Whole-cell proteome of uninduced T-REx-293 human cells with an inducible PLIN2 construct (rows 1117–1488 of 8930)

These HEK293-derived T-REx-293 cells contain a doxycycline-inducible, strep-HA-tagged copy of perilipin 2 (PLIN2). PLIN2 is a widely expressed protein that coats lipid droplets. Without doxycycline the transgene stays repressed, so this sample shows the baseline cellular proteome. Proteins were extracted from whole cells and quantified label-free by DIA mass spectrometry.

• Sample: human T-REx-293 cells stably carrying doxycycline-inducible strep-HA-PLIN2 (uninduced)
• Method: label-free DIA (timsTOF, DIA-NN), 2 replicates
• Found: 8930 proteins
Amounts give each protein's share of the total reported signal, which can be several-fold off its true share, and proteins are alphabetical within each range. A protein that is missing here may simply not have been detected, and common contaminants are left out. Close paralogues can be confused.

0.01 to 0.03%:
symbol	protein id
AAAS	Q9NRG9
ABCD3	P28288
ACAD9	Q9H845
ACOT9	Q9Y305
ACTN1	P12814
ACTR2	P61160
ADD1	P35611
AIMP1	Q12904
AIMP2	Q13155
ALDH3A2	P51648
ANXA7	P20073
AP1B1	Q10567
AP1G1	O43747
AP1M1	Q9BXS5
AP2A1	O95782
AP2B1	P63010
AP3D1	O14617
ARFGAP1	Q8N6T3
ARFGEF2	Q9Y6D5
ARL8A/ARL8B	Q96BM9
ARPC2	O15144
ARPC3	O15145
ARPC5L	Q9BPX5
ATP6V1B2	P21281
ATXN2L	Q8WWM7
BANP	Q8N9N5
BCAS2	O75934
BCCIP	Q9P287
BMS1	Q14692
BOLA2	Q9H3K6
BPNT1	O95861
BTF3L4	Q96K17
C11orf98	E9PRG8
C8orf33	Q9H7E9
CACTIN	Q8WUQ7
CADM1	Q9BY67
CAPZA2	P47755
CARHSP1	Q9Y2V2
CASP3	P42574
CCNA2	P20248
CCNB1	P14635
CD2AP	Q9Y5K6
CD2BP2	O95400
CDK4	P11802
CDV3	Q9UKY7
CENPF	P49454
CENPV	Q7Z7K6
CENPVL3	A0A0U1RRI6
CEPT1	Q9Y6K0
CFAP20	Q9Y6A4
CFL2	Q9Y281
CHAF1B	Q13112
CHD4	Q14839
CHP1	Q99653
CISD1	Q9NZ45
CKAP5	Q14008
CLN6	Q9NWW5
CLNS1A	P54105
CLPP	Q16740
CLPX	O76031
CLTA	P09496
CLUH	O75153
CMC1	Q7Z7K0
COA3	Q9Y2R0
COPE	O14579
COPS2	P61201
COPZ1	P61923
COX7A2	P14406
CPD	O75976
CPOX	P36551
CPSF7	Q8N684
CRYZ	Q08257
CTBP2	P56545
CTNNA2/CTNNA1	P26232
CTTN	Q14247
CXADR	P78310
CYB5B	O43169
DAP3	P51398
DCAF7	P61962
DCTN1	Q14203
DDRGK1	Q96HY6
DDX19A/DDX19B	Q9NUU7
DDX24	Q9GZR7
DDX27	Q96GQ7
DDX42	Q86XP3
DDX54	Q8TDD1
DHX34	Q14147
DHX37	Q8IY37
DIABLO	Q9NR28
DIAPH1	O60610
DIMT1	Q9UNQ2
DNAAF5	Q86Y56
DNAJA2	O60884
DNAJA3	Q96EY1
DNAJB1	P25685
DNAJB11	Q9UBS4
DNAJC13	O75165
DNM1L	O00429
DNM3	Q9UQ16
DPM1	O60762
DRG2	P55039
DYNC1I2	Q13409
DYNC1LI2	O43237
EIF1	P41567
EIF5B	O60841
ELAC2	Q9BQ52
ELP3	Q9H9T3
ENY2	Q9NPA8
EPPK1	P58107
ERLIN2	O94905
ERO1A	Q96HE7
ESRP2	Q9H6T0
FAM3C	Q92520
FAM98A	Q8NCA5
FAM98B	Q52LJ0
FAR2	Q96K12
FERMT2	Q96AC1
FIP1L1	Q6UN15
FLNB	O75369
GABARAPL2	P60520
GAR1	Q9NY12
GARS1	P41250
GDI1	P31150
GEMIN5	Q8TEQ6
GFM1	Q96RP9
GGH	Q92820
GK	P32189
GLB1	P16278
GNA14/GNA11/GNAQ	O95837
GNAI2	P04899
GNB1	P62873
GNG12	Q9UBI6
GNS	P15586
GSPT2	Q8IYD1
GTF2F1	P35269
HAGH	Q16775
HCFC1	P51610
HEXB	P07686
HEXIM1	O94992
HIGD1A	Q9Y241
HLA-A	P04439
HNRNPH2	P55795
HNRNPUL2	Q1KMD3
HSP90AB4P	Q58FF6
HSPA4L	O95757
HSPBP1	Q9NZL4
IDE	P14735
IGF2BP2	Q9Y6M1
IK	Q13123
ILVBL	A1L0T0
IMP3	Q9NV31
IPO4	Q8TEX9
IQGAP1	P46940
ISOC1	Q96CN7
ITGB1	P05556
ITPA	Q9BY32
JAGN1	Q8N5M9
KIF11	P52732
KLC1	Q07866
KPNA6	O60684
LAMTOR3	Q9UHA4
LAS1L	Q9Y4W2
LIG3	P49916
LLPH	Q9BRT6
LRBA	P50851
LRPAP1	P30533
LSM14A	Q8ND56
LUC7L	Q9NQ29
MAD2L1	Q13257
MANF	P55145
MAP7	Q14244
MAVS	Q7Z434
MCTS1	Q9ULC4
MDC1	Q14676
MMTAG2	Q9BU76
MOB1A	Q9H8S9
MRPL11	Q9Y3B7
MRPL15	Q9P015
MRPL16	Q9NX20
MRPL19	P49406
MRPL23	Q16540
MRPL37	Q9BZE1
MRPL40	Q9NQ50
MRPL41	Q8IXM3
MRPL49	Q13405
MRPL53	Q96EL3
MRPS22	P82650
MRPS23	Q9Y3D9
MRPS27	Q92552
MSH2	P43246
MSH6	P52701
MSN	P26038
MT-ND4	P03905
MTDH	Q86UE4
MTHFD2	P13995
MTREX	P42285
MYDGF	Q969H8
MYEF2	Q9P2K5
MYO18A	Q92614
NAA15	Q9BXJ9
NAA25	Q14CX7
NAE1	Q13564
NANS	Q9NR45
NAP1L4	Q99733
NAPA	P54920
NAXE	Q8NCW5
NCBP1	Q09161
NCLN	Q969V3
NDUFA4	O00483
NDUFAF3	Q9BU61
NDUFS4	O43181
NDUFS7	O75251
NDUFS8	O00217
NDUFV1	P49821
NENF	Q9UMX5
NGDN	Q8NEJ9
NHERF1	O14745
NHP2	Q9NX24
NIP7	Q9Y221
NKRF	O15226
NLE1	Q9NVX2
NMT1	P30419
NOB1	Q9ULX3
NOMO1/NOMO2	Q15155
NPM3	O75607
NSF	P46459
NTPCR	Q9BSD7
NUCB2	P80303
NUMA1	Q14980
NUP107	P57740
NUP133	Q8WUM0
NUP35	Q8NFH5
NUP43	Q8NFH3
NUP54	Q7Z3B4
NUP62	P37198
NUP85	Q9BW27
NUP98	P52948
OFD1	O75665
OGT	O15294
PAK4	O96013
PAWR	Q96IZ0
PDCD11	Q14690
PDCD6	O75340
PDLIM5	Q96HC4
PEG10	Q86TG7
PELP1	Q8IZL8
PFDN4	Q9NQP4
PHIP	Q8WWQ0
PIK3C2A	O00443
PIN1	Q13526
PITPNB	P48739
PITRM1	Q5JRX3
PLEC	Q15149
PMPCB	O75439
PNO1	Q9NRX1
PNPT1	Q8TCS8
POLR1C	O15160
POLR2C	P19387
PPP6R3	Q5H9R7
PRDX5	P30044
PRKAA1	Q13131
PRKAR1A	P10644
PRPF6	O94906
PRPSAP2	O60256
PSMD12	O00232
PSME1	Q06323
PSMF1	Q92530
PTCD3	Q96EY7
PTPN1	P18031
PTRHD1	Q6GMV3
PWP2	Q15269
RAB10	P61026
RAB11B	Q15907
RAB1B	Q9H0U4
RAB6A	P20340
RAC1	P63000
RAI14	Q9P0K7
RANBP2	P49792
RAVER1	Q8IY67
RBM12	Q9NTZ6
RBM17	Q96I25
RBM42	Q9BTD8
RHEB	Q15382
RMDN3	Q96TC7
RNF20	Q5VTR2
RPA2	P15927
RPL37	P61927
RPRD1B	Q9NQG5
RRBP1	Q9P2E9
SAFB2	Q14151
SAP18	O00422
SAR1A	Q9NR31
SCAF4	O95104
SCARB1	Q8WTV0
SEC13	P55735
SEC24C	P53992
SEC61G	P60059
SEPTIN11	Q9NVA2
SEPTIN7	Q16181
SEPTIN9	Q9UHD8
SERPINB6	P35237
SF3B4	Q15427
SKIC8	Q9GZS3
SLC12A2	P55011
SLC25A4	P12235
SLC29A1	Q99808
SLC2A1	P11166
SLC38A2	Q96QD8
SMAP	O00193
SMC2	O95347
SMC4	Q9NTJ3
SMN1	Q16637
SNRNP40	Q96DI7
SPAG9	O60271
SPART	Q8N0X7
SPATA20	Q8TB22
SPC24	Q8NBT2
SPCS2	Q15005
SRI	P30626
SSR1	P43307
STAU1	O95793
SUGT1	Q9Y2Z0
SULT1A1	P50225
SUPT5H	O00267
SURF4	O15260
SYAP1	Q96A49
TCEA1	P23193
TCERG1	O14776
THOP1	P52888
TMA7	Q9Y2S6
TMEM70	Q9BUB7
TMPO	P42166
TOP2B	Q02880
TOPBP1	Q92547
TP53	P04637
TRIM68	Q6AZZ1
TRIR	Q9BQ61
TSN	Q15631
TST	Q16762
TTC1	Q99614
TTLL12	Q14166
TWF1	Q12792
TXLNA	P40222
TYMS	P04818
UBE2D3/UBE2D2	P61077
UBQLN2	Q9UHD9
UBXN1	Q04323
UCHL5	Q9Y5K5
UFD1	Q92890
UFM1	P61960
UPF1	Q92900
UROD	P06132
USO1	O60763
USP13	Q92995
USP14	P54578
USP7	Q93009
UTP15	Q8TED0
UTP18	Q9Y5J1
UTP4	Q969X6
WDR1	O75083
WDR12	Q9GZL7
WDR36	Q8NI36
WDR43	Q15061
WIZ	O95785
XPO5	Q9HAV4
YTHDC2	Q9H6S0
ZC3H11A	O75152
ZC3H15	Q8WU90
ZFR	Q96KR1
ZNF420	Q8TAQ5
ZRANB2	O95218
ZYX	Q15942